# Sus scrofa MBD1 Methyl-CpG binding domain protein 1

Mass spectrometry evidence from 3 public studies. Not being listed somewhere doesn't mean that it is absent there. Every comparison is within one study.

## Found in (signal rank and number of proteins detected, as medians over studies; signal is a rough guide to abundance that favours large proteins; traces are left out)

granulosa cells | no. 1200 of 4300 (1 study)
pancreas | no. 4100 of 6900 (1 study)
pancreatic ductal organoids | no. 5600 of 8300 (1 study)